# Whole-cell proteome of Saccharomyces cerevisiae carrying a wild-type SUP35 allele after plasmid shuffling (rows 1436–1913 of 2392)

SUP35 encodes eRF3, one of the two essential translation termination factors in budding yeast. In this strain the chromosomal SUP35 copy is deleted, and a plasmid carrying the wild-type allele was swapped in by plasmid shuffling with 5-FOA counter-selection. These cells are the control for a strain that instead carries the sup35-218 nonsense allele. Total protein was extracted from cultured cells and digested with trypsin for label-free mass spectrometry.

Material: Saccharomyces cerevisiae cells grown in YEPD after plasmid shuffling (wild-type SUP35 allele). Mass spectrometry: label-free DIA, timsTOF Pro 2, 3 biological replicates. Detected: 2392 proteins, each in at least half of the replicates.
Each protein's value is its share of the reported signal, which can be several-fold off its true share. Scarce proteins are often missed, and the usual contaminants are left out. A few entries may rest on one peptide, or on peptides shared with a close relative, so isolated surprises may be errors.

| Gene | Accession | Amount (ppm) | Found in |
| --- | --- | --- | --- |
| BET5 | Q03630 | 110 | 2/3 |
| VTC5 | P38966 | 110 | 3/3 |
| TAZ1 | Q06510 | 110 | 3/3 |
| OPI10 | Q08202 | 110 | 3/3 |
| YJU3 | P28321 | 110 | 3/3 |
| AIF1 | P52923 | 100 | 3/3 |
| GPM2 | Q12008 | 100 | 3/3 |
| YBL055C | P34220 | 100 | 3/3 |
| DNF1 | P32660 | 100 | 3/3 |
| ALD2 | ALD2 | 100 | 3/3 |
| TYR1 | P20049 | 100 | 2/3 |
| PUS7 | Q08647 | 100 | 3/3 |
| MAP1 | Q01662 | 100 | 2/3 |
| CDC9 | P04819 | 100 | 3/3 |
| RSC8 | P43609 | 100 | 3/3 |
| FAP7 | Q12055 | 100 | 3/3 |
| BTS1 | Q12051 | 100 | 3/3 |
| MCA1 | MCA1 | 100 | 3/3 |
| SUR1 | P33300 | 100 | 3/3 |
| DSK2 | P48510 | 100 | 3/3 |
| YME1 | P32795 | 100 | 3/3 |
| TRM11 | Q12463 | 100 | 3/3 |
| RSA4 | P25382 | 100 | 3/3 |
| MNN10 | P50108 | 100 | 3/3 |
| YLR257W | Q06146 | 100 | 2/3 |
| TSR1 | Q07381 | 100 | 3/3 |
| CPR7 | P47103 | 100 | 3/3 |
| IML2 | IML2 | 100 | 3/3 |
| MSR1 | P38714 | 100 | 3/3 |
| MCM6 | P53091 | 100 | 3/3 |
| SUB1 | P54000 | 100 | 2/3 |
| SLA1 | SLA1 | 100 | 3/3 |
| UTP8 | P53276 | 100 | 3/3 |
| SNF7 | P39929 | 100 | 2/3 |
| GCN3 | P14741 | 100 | 3/3 |
| RPO41 | P13433 | 100 | 2/3 |
| RBL2 | P48606 | 100 | 2/3 |
| RSC58 | Q07979 | 100 | 2/3 |
| ACL4 | Q03771 | 100 | 2/3 |
| TFB6 | Q08816 | 100 | 3/3 |
| GOS1 | P38736 | 100 | 2/3 |
| GSY2 | P27472 | 100 | 3/3 |
| BNA2 | P47125 | 100 | 3/3 |
| UTP4 | Q06679 | 99 | 3/3 |
| CIC1 | P38779 | 99 | 3/3 |
| TOP1 | P04786 | 99 | 3/3 |
| YHR112C | P38716 | 99 | 3/3 |
| RPA34 | P47006 | 99 | 2/3 |
| DUG2 | P38149 | 99 | 3/3 |
| MRPL1 | Q04599 | 99 | 3/3 |
| GUP1 | P53154 | 99 | 2/3 |
| YBR096W | P38256 | 99 | 3/3 |
| DRS1 | DRS1 | 99 | 3/3 |
| NSA2 | NSA2 | 99 | 3/3 |
| PUP1 | P25043 | 99 | 2/3 |
| SCW10 | Q04951 | 99 | 3/3 |
| ERV1 | P27882 | 98 | 2/3 |
| PPH3 | P32345 | 98 | 3/3 |
| ADP1 | P25371 | 98 | 3/3 |
| URE2 | P23202 | 97 | 3/3 |
| VAN1 | P23642 | 97 | 3/3 |
| ROY1 | Q04847 | 97 | 3/3 |
| MET2 | P08465 | 97 | 2/3 |
| SFH1 | Q06168 | 97 | 3/3 |
| YDL157C | Q12082 | 97 | 3/3 |
| PAN6 | P40459 | 97 | 3/3 |
| YGR130C | P53278 | 97 | 3/3 |
| RET3 | P53600 | 97 | 3/3 |
| UBC13 | P52490 | 97 | 2/3 |
| LYS21 | Q12122 | 97 | 3/3 |
| RVS167 | P39743 | 97 | 3/3 |
| TBF1 | Q02457 | 97 | 3/3 |
| STP22 | P25604 | 96 | 3/3 |
| TAP42 | Q04372 | 96 | 3/3 |
| RSC3 | Q06639 | 96 | 3/3 |
| CRP1 | CRP1 | 96 | 2/3 |
| VNX1 | P42839 | 96 | 3/3 |
| NPA3 | P47122 | 96 | 3/3 |
| TIF35 | TIF35 | 96 | 2/3 |
| UBX5 | Q06682 | 95 | 3/3 |
| MRPL11 | P36521 | 95 | 3/3 |
| GNT1 | Q12096 | 95 | 3/3 |
| MRPL51 | Q06090 | 95 | 2/3 |
| STH1 | P32597 | 95 | 3/3 |
| ANR2 | P36090 | 94 | 3/3 |
| AGX1 | P43567 | 94 | 3/3 |
| RPC82 | RPC82 | 94 | 3/3 |
| MIX14 | Q04341 | 94 | 3/3 |
| RHB1 | P25378 | 94 | 3/3 |
| RBK1 | P25332 | 94 | 3/3 |
| RFA2 | P26754 | 94 | 3/3 |
| MIA40 | P36046 | 94 | 2/3 |
| DIP2 | Q12220 | 93 | 3/3 |
| NCB2 | Q92317 | 93 | 3/3 |
| PGA3 | Q12746 | 93 | 3/3 |
| DST1 | P07273 | 93 | 3/3 |
| RCK2 | P38623 | 93 | 3/3 |
| ARD1 | P07347 | 93 | 2/3 |
| COQ11 | Q05892 | 93 | 3/3 |
| HMX1 | P32339 | 93 | 3/3 |
| RNY1 | Q02933 | 93 | 3/3 |
| ISC1 | P40015 | 93 | 3/3 |
| ESS1 | P22696 | 93 | 2/3 |
| DUT1 | P33317 | 93 | 2/3 |
| IMD2 | P38697 | 92 | 3/3 |
| SFB3 | P38810 | 92 | 2/3 |
| SEC65 | P29478 | 92 | 3/3 |
| MRPL24 | P36525 | 92 | 3/3 |
| MRPL9 | P31334 | 92 | 2/3 |
| DFR1 | P07807 | 92 | 3/3 |
| SRC1 | Q03707 | 91 | 3/3 |
| LYS2 | P07702 | 91 | 3/3 |
| BMS1 | Q08965 | 91 | 3/3 |
| DBP3 | DBP3 | 91 | 3/3 |
| PBY1 | P38254 | 91 | 3/3 |
| VPS70 | P47161 | 91 | 2/3 |
| SRB2 | P34162 | 91 | 3/3 |
| GLC3 | P32775 | 91 | 3/3 |
| CYT2 | Q00873 | 91 | 2/3 |
| POR2 | P40478 | 91 | 3/3 |
| YSH1 | Q06224 | 91 | 3/3 |
| PEX25 | Q02969 | 91 | 3/3 |
| PAM18 | Q07914 | 90 | 3/3 |
| MYO4 | P32492 | 90 | 2/3 |
| MRP13 | P12686 | 90 | 3/3 |
| MRPL13 | Q02204 | 90 | 3/3 |
| RPA49 | Q01080 | 90 | 2/3 |
| MSM1 | P22438 | 90 | 2/3 |
| AIM7 | Q12156 | 90 | 3/3 |
| OSH7 | P38755 | 90 | 3/3 |
| STR2 | P47164 | 90 | 3/3 |
| GPM3 | Q12326 | 90 | 3/3 |
| CKS1 | P20486 | 90 | 3/3 |
| TRM732 | Q03496 | 89 | 3/3 |
| IMH1 | Q06704 | 89 | 3/3 |
| SHE10 | SHE10 | 89 | 3/3 |
| CDC1 | P40986 | 89 | 3/3 |
| LAG2 | Q92325 | 89 | 3/3 |
| PUS9 | Q12069 | 89 | 3/3 |
| YPR063C | Q12160 | 89 | 2/3 |
| AAD16 | Q02895 | 89 | 3/3 |
| DEF1 | DEF1 | 89 | 2/3 |
| KRI1 | P42846 | 89 | 3/3 |
| GMH1 | P36125 | 89 | 2/3 |
| LSM5 | P40089 | 89 | 3/3 |
| NAM7 | P30771 | 89 | 3/3 |
| VPS45 | P38932 | 89 | 3/3 |
| YDR109C | Q04585 | 89 | 3/3 |
| WHI2 | P12611 | 88 | 3/3 |
| VMA7 | P39111 | 88 | 3/3 |
| UTR4 | UTR4 | 88 | 3/3 |
| COX5A | P00424 | 88 | 2/3 |
| TIM54 | P47045 | 88 | 3/3 |
| PEX22 | P39718 | 88 | 2/3 |
| ATP14 | Q12349 | 88 | 2/3 |
| CBP4 | CBP4 | 88 | 2/3 |
| RPC31 | P17890 | 87 | 3/3 |
| MET18 | P40469 | 87 | 3/3 |
| FPR4 | Q06205 | 87 | 2/3 |
| HNT2 | HNT2 | 87 | 3/3 |
| ELP6 | Q04868 | 87 | 3/3 |
| YVH1 | Q02256 | 87 | 3/3 |
| NUC1 | P08466 | 87 | 3/3 |
| EMP70 | P32802 | 87 | 3/3 |
| CIR2 | Q08822 | 87 | 3/3 |
| VCX1 | Q99385 | 86 | 3/3 |
| PPM1 | Q04081 | 86 | 3/3 |
| SDH3 | P33421 | 86 | 2/3 |
| SSO1 | P32867 | 86 | 3/3 |
| LCB2 | P40970 | 86 | 3/3 |
| YPP1 | YPP1 | 86 | 3/3 |
| YDR248C | Q03786 | 86 | 3/3 |
| MAK3 | Q03503 | 86 | 2/3 |
| NIC96 | P34077 | 86 | 3/3 |
| UGA2 | P38067 | 86 | 2/3 |
| ALG11 | P53954 | 86 | 3/3 |
| CYC7 | P00045 | 86 | 2/3 |
| MPC1 | P53157 | 85 | 3/3 |
| TVP18 | TVP18 | 85 | 3/3 |
| TOS1 | P38288 | 85 | 3/3 |
| APM3 | P38153 | 85 | 3/3 |
| THI80 | P35202 | 85 | 3/3 |
| YDL144C | Q07589 | 85 | 3/3 |
| PHO85 | P17157 | 85 | 3/3 |
| RBG1 | P39729 | 85 | 3/3 |
| YPL067C | Q02754 | 85 | 3/3 |
| OSW7 | P43611 | 85 | 3/3 |
| ABF1 | P14164 | 85 | 3/3 |
| YTA12 | P40341 | 84 | 2/3 |
| MAK11 | P20484 | 84 | 3/3 |
| HAT1 | Q12341 | 84 | 3/3 |
| HIS6 | P40545 | 84 | 2/3 |
| PFF1 | P38244 | 84 | 3/3 |
| INP53 | Q12271 | 84 | 3/3 |
| IPI3 | IPI3 | 84 | 2/3 |
| TAF12 | Q03761 | 84 | 2/3 |
| BRO1 | P48582 | 84 | 3/3 |
| RRP1 | P35178 | 84 | 3/3 |
| MLS1 | MLS1 | 83 | 3/3 |
| MDE1 | MDE1 | 83 | 3/3 |
| GCD1 | P09032 | 83 | 3/3 |
| MDH2 | P22133 | 83 | 3/3 |
| TCM62 | TCM62 | 83 | 2/3 |
| SHS1 | Q07657 | 83 | 3/3 |
| DAD3 | P69850 | 83 | 2/3 |
| ATG4 | ATG4 | 83 | 3/3 |
| NRD1 | P53617 | 83 | 3/3 |
| FMP10 | P40098 | 82 | 3/3 |
| MMS1 | Q06211 | 82 | 2/3 |
| MRPS35 | P53292 | 82 | 3/3 |
| VPS29 | P38759 | 82 | 3/3 |
| YNL320W | P42840 | 82 | 3/3 |
| SUL1 | P38359 | 82 | 2/3 |
| SMI1 | P32566 | 82 | 2/3 |
| LRO1 | P40345 | 82 | 2/3 |
| COX13 | P32799 | 82 | 2/3 |
| CBF1 | P17106 | 82 | 3/3 |
| GCY1 | P14065 | 81 | 2/3 |
| RRP40 | Q08285 | 81 | 3/3 |
| MIG1 | P27705 | 81 | 3/3 |
| YOR289W | Q12012 | 81 | 3/3 |
| TAH1 | P25638 | 81 | 2/3 |
| OTU1 | P43558 | 81 | 3/3 |
| MCT1 | Q12283 | 81 | 3/3 |
| ARP7 | Q12406 | 81 | 3/3 |
| PRP43 | P53131 | 81 | 3/3 |
| COX17 | Q12287 | 81 | 2/3 |
| XKS1 | P42826 | 81 | 3/3 |
| MRPL25 | P23369 | 81 | 2/3 |
| CTI6 | Q08923 | 81 | 2/3 |
| SKG1 | SKG1 | 80 | 2/3 |
| EMC2 | P47133 | 80 | 3/3 |
| FRA1 | Q07825 | 80 | 3/3 |
| YMR074C | Q04773 | 80 | 3/3 |
| RFA3 | P26755 | 80 | 3/3 |
| AIM10 | P39965 | 80 | 3/3 |
| FAD1 | P38913 | 79 | 3/3 |
| MCM4 | P30665 | 79 | 3/3 |
| YDR115W | Q04598 | 79 | 2/3 |
| FIS1 | P40515 | 79 | 2/3 |
| YET3 | Q07451 | 79 | 2/3 |
| ECT1 | P33412 | 79 | 2/3 |
| CDC28 | P00546 | 79 | 2/3 |
| TOP2 | P06786 | 79 | 2/3 |
| CCR4 | P31384 | 78 | 3/3 |
| DPH2 | P32461 | 78 | 2/3 |
| MRX3 | P38172 | 78 | 2/3 |
| SAP190 | SAP190 | 78 | 3/3 |
| RPA43 | P46669 | 78 | 3/3 |
| PSF3 | Q12146 | 78 | 3/3 |
| NUP133 | P36161 | 78 | 3/3 |
| PLP2 | Q12017 | 78 | 3/3 |
| SEC66 | P33754 | 78 | 3/3 |
| TFC1 | P32367 | 78 | 3/3 |
| MDS3 | P53094 | 78 | 3/3 |
| GCG1 | P32656 | 78 | 3/3 |
| TOA2 | P32774 | 77 | 3/3 |
| MSW1 | P04803 | 77 | 3/3 |
| KAP114 | P53067 | 77 | 3/3 |
| RAM2 | P29703 | 77 | 2/3 |
| PTP1 | P25044 | 77 | 3/3 |
| YHM2 | Q04013 | 77 | 3/3 |
| PET191 | Q02772 | 77 | 2/3 |
| BAP2 | P38084 | 77 | 3/3 |
| TMA16 | Q08687 | 77 | 2/3 |
| LSM4 | P40070 | 77 | 3/3 |
| MEF2 | MEF2 | 77 | 3/3 |
| TIM13 | P53299 | 77 | 2/3 |
| RIB1 | P38066 | 77 | 3/3 |
| GAS5 | Q08193 | 76 | 2/3 |
| TIM21 | P53220 | 76 | 2/3 |
| ABD1 | P32783 | 76 | 2/3 |
| HIF1 | Q12373 | 76 | 3/3 |
| LCB5 | Q06147 | 76 | 2/3 |
| DSD1 | P53095 | 76 | 2/3 |
| RAS1 | P01119 | 76 | 2/3 |
| ERD2 | P18414 | 75 | 2/3 |
| NMD5 | P46970 | 75 | 3/3 |
| SAS10 | Q12136 | 75 | 3/3 |
| COG6 | COG6 | 75 | 3/3 |
| KCS1 | Q12494 | 75 | 2/3 |
| KAP104 | P38217 | 75 | 3/3 |
| LCL2 | LCL2 | 75 | 2/3 |
| POP6 | P53218 | 75 | 3/3 |
| RAD51 | P25454 | 75 | 3/3 |
| LST8 | P41318 | 75 | 3/3 |
| RRP4 | P38792 | 75 | 2/3 |
| SEH1 | P53011 | 75 | 3/3 |
| RIO1 | Q12196 | 75 | 3/3 |
| HRR25 | P29295 | 75 | 3/3 |
| SEC12 | P11655 | 75 | 3/3 |
| PEP5 | P12868 | 75 | 2/3 |
| MRPL23 | Q12487 | 75 | 2/3 |
| ATP23 | ATP23 | 75 | 2/3 |
| NCA2 | Q12374 | 75 | 2/3 |
| MDG1 | MDG1 | 75 | 2/3 |
| DTD1 | Q07648 | 75 | 2/3 |
| BAP3 | P41815 | 75 | 2/3 |
| EMG1 | Q06287 | 75 | 3/3 |
| UBP12 | P39538 | 74 | 3/3 |
| SDH4 | P37298 | 74 | 3/3 |
| PXP2 | P47148 | 74 | 2/3 |
| PFD1 | P46988 | 74 | 3/3 |
| RLP7 | P40693 | 74 | 2/3 |
| MRPS28 | P21771 | 74 | 3/3 |
| YIL002W-A | Q3E7Z5 | 74 | 3/3 |
| BET4 | Q00618 | 74 | 3/3 |
| IRR1 | P40541 | 74 | 2/3 |
| BRE5 | P53741 | 74 | 3/3 |
| ABZ2 | Q03266 | 74 | 3/3 |
| SEG1 | Q04279 | 73 | 2/3 |
| ECM31 | P38122 | 73 | 2/3 |
| FLC2 | P39719 | 73 | 2/3 |
| DSL1 | P53847 | 73 | 3/3 |
| POL3 | P15436 | 72 | 3/3 |
| PAD1 | P33751 | 72 | 2/3 |
| COQ8 | P27697 | 72 | 3/3 |
| GEM1 | P39722 | 72 | 2/3 |
| DDI1 | P40087 | 72 | 2/3 |
| SPB4 | SPB4 | 72 | 3/3 |
| COQ3 | P27680 | 72 | 3/3 |
| TOM5 | P80967 | 72 | 2/3 |
| DUS4 | Q06063 | 72 | 2/3 |
| PUS6 | P53294 | 72 | 2/3 |
| YGL117W | P53133 | 71 | 2/3 |
| YNL035C | P53962 | 71 | 2/3 |
| UBP14 | P38237 | 71 | 3/3 |
| PAM16 | P42949 | 71 | 3/3 |
| RAX1 | Q08760 | 71 | 2/3 |
| AIM18 | AIM18 | 71 | 3/3 |
| SIR3 | P06701 | 71 | 2/3 |
| MCY1 | P53206 | 71 | 3/3 |
| GIM4 | P40005 | 71 | 3/3 |
| UBP3 | Q01477 | 71 | 2/3 |
| PSY2 | P40164 | 71 | 3/3 |
| YDR476C | Q03362 | 71 | 3/3 |
| GDB1 | Q06625 | 70 | 3/3 |
| LIP5 | LIP5 | 70 | 2/3 |
| MNN5 | MNN5 | 70 | 3/3 |
| SFH5 | SFH5 | 70 | 3/3 |
| YFH7 | YFH7 | 70 | 3/3 |
| LEO1 | P38439 | 70 | 3/3 |
| HPA3 | P39979 | 70 | 3/3 |
| DUS3 | DUS3 | 70 | 3/3 |
| MRPL19 | P53875 | 70 | 3/3 |
| TAN1 | P53072 | 70 | 3/3 |
| SLM4 | P38247 | 70 | 2/3 |
| BOL3 | P39724 | 70 | 2/3 |
| GCN20 | P43535 | 70 | 3/3 |
| GPI13 | Q07830 | 69 | 3/3 |
| SAP155 | P43612 | 69 | 3/3 |
| MIC19 | P43594 | 69 | 3/3 |
| KRE6 | P32486 | 69 | 2/3 |
| YLR419W | Q06698 | 69 | 3/3 |
| SDO1 | Q07953 | 69 | 3/3 |
| ZNG1 | P53729 | 69 | 3/3 |
| GRX4 | P32642 | 69 | 3/3 |
| OST6 | Q03723 | 69 | 3/3 |
| IOC2 | Q12072 | 69 | 2/3 |
| THO2 | P53552 | 69 | 3/3 |
| CCC1 | P47818 | 68 | 3/3 |
| ATF2 | P53296 | 68 | 3/3 |
| RTS1 | P38903 | 68 | 3/3 |
| TSR4 | P25040 | 68 | 2/3 |
| MRPS8 | Q03799 | 68 | 2/3 |
| ODC1 | Q03028 | 68 | 3/3 |
| MKC7 | P53379 | 68 | 3/3 |
| UFD4 | P33202 | 67 | 3/3 |
| HLJ1 | P48353 | 67 | 2/3 |
| MSH6 | Q03834 | 67 | 3/3 |
| SSO2 | P39926 | 67 | 2/3 |
| UBP15 | P50101 | 67 | 3/3 |
| VRP1 | P37370 | 67 | 2/3 |
| BPT1 | P14772 | 67 | 2/3 |
| SPB1 | P25582 | 67 | 3/3 |
| MRP2 | P10663 | 67 | 2/3 |
| RRP6 | Q12149 | 67 | 3/3 |
| SCT1 | P32784 | 67 | 2/3 |
| OPI1 | P21957 | 67 | 2/3 |
| FMN1 | Q03778 | 66 | 3/3 |
| VHT1 | P53241 | 66 | 2/3 |
| PRM15 | Q03262 | 66 | 3/3 |
| RML2 | P32611 | 66 | 3/3 |
| CHS7 | P38843 | 66 | 2/3 |
| RIM11 | P38615 | 66 | 2/3 |
| YOR238W | Q08634 | 66 | 2/3 |
| TPM2 | P40414 | 66 | 3/3 |
| MTF2 | P10849 | 66 | 2/3 |
| YPT31 | P38555 | 66 | 3/3 |
| TPK1 | P06244 | 66 | 3/3 |
| HIS2 | P38635 | 66 | 3/3 |
| YTM1 | YTM1 | 65 | 3/3 |
| COG8 | Q04632 | 65 | 3/3 |
| AIM25 | P47140 | 65 | 3/3 |
| SEC3 | P33332 | 65 | 2/3 |
| UTP14 | Q04500 | 65 | 3/3 |
| RPL15B | P54780 | 65 | 2/3 |
| VPS28 | Q02767 | 65 | 2/3 |
| DPP1 | Q05521 | 65 | 2/3 |
| GTB1 | Q04924 | 65 | 2/3 |
| MRPS5 | P33759 | 65 | 2/3 |
| OSH2 | Q12451 | 65 | 3/3 |
| THI6 | P41835 | 65 | 3/3 |
| RFC4 | P40339 | 65 | 3/3 |
| RNQ1 | P25367 | 64 | 2/3 |
| ECM25 | P32525 | 64 | 2/3 |
| YOR020W-A | Q3E824 | 64 | 3/3 |
| ECM38 | Q05902 | 64 | 3/3 |
| LCB4 | Q12246 | 64 | 3/3 |
| SPT15 | P13393 | 64 | 3/3 |
| ZTA1 | P38230 | 64 | 3/3 |
| HRB1 | P38922 | 64 | 3/3 |
| KTR4 | P38131 | 64 | 3/3 |
| PAP1 | P29468 | 63 | 3/3 |
| PPE1 | P38796 | 63 | 3/3 |
| UBP2 | Q01476 | 63 | 3/3 |
| EPS1 | P40557 | 63 | 2/3 |
| RCN2 | Q12044 | 63 | 2/3 |
| UTR2 | P32623 | 63 | 2/3 |
| YAT1 | P80235 | 63 | 3/3 |
| ATX1 | P38636 | 63 | 2/3 |
| TMA46 | Q12000 | 63 | 3/3 |
| PTC1 | P35182 | 63 | 3/3 |
| MRP20 | P32387 | 63 | 2/3 |
| MZM1 | MZM1 | 63 | 2/3 |
| DUR1,2 | P32528 | 63 | 3/3 |
| SDH8 | P38345 | 63 | 2/3 |
| PTH2 | P34222 | 63 | 2/3 |
| CAB3 | P36076 | 63 | 3/3 |
| SIT4 | P20604 | 63 | 2/3 |
| TCD2 | P36101 | 63 | 3/3 |
| POA1 | POA1 | 62 | 2/3 |
| CDC53 | Q12018 | 62 | 3/3 |
| TED1 | P40533 | 62 | 2/3 |
| STU2 | P46675 | 62 | 2/3 |
| CBP3 | P21560 | 62 | 2/3 |
| MRPL10 | P36520 | 62 | 2/3 |
| RUD3 | Q12234 | 62 | 3/3 |
| NUP85 | P46673 | 62 | 3/3 |
| SUR2 | P38992 | 62 | 2/3 |
| STE4 | P18851 | 62 | 2/3 |
| TPO3 | Q06451 | 61 | 2/3 |
| TAF14 | P35189 | 61 | 2/3 |
| CDC43 | P18898 | 61 | 3/3 |
| UBX4 | P54730 | 61 | 2/3 |
| YHR202W | P38887 | 61 | 2/3 |
| PEX6 | P33760 | 61 | 3/3 |
| RPC37 | P36121 | 61 | 2/3 |
| ICP55 | P40051 | 61 | 2/3 |
| TES1 | P41903 | 61 | 2/3 |
| REP1 | P03871 | 61 | 2/3 |
| NUP192 | P47054 | 61 | 3/3 |
| SAM3 | Q08986 | 61 | 2/3 |
| SRP21 | P32342 | 61 | 2/3 |
| YLR345W | Q06137 | 60 | 3/3 |
| CST26 | P38226 | 60 | 2/3 |
| DIB1 | Q06819 | 60 | 2/3 |
| SOP4 | SOP4 | 60 | 3/3 |
| SAD1 | P43589 | 60 | 2/3 |
| HUB1 | Q6Q546 | 60 | 3/3 |
| MCP2 | Q06567 | 60 | 2/3 |
| CMS1 | Q07897 | 60 | 3/3 |
| DEG1 | P31115 | 60 | 2/3 |
| YER134C | P40081 | 60 | 3/3 |
| MHT1 | Q12525 | 60 | 3/3 |
| CDC73 | Q06697 | 60 | 3/3 |
| RRS1 | Q08746 | 60 | 2/3 |
| YLR363W-A | Q3E747 | 60 | 2/3 |
| MNL2 | Q12205 | 60 | 3/3 |
| DCP2 | DCP2 | 59 | 3/3 |
| YUH1 | P35127 | 59 | 3/3 |
| CSL4 | P53859 | 59 | 3/3 |
| LSB6 | P42951 | 59 | 3/3 |
| BRR2 | P32639 | 59 | 3/3 |
| YAP1 | P19880 | 59 | 3/3 |
| EPT1 | P22140 | 59 | 2/3 |
| SEC22 | P22214 | 59 | 2/3 |
| AQR1 | P53943 | 59 | 3/3 |